# Zinc finger protein 106 homolog (Mouse), isoform CRA_a (ZFP106), Homo sapiens

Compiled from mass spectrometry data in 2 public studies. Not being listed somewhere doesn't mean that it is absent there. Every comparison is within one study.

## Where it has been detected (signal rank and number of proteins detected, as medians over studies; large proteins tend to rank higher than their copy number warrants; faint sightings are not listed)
SEM cells; no. 3700 of 8100 (1 study)
SH-SY5Y cells; no. 4800 of 8700 (1 study)
Mast97 cells; no. 5000 of 8700 (1 study)
MAST109 cells; no. 5400 of 8700 (1 study)
KCNR cells; no. 5500 of 8700 (1 study)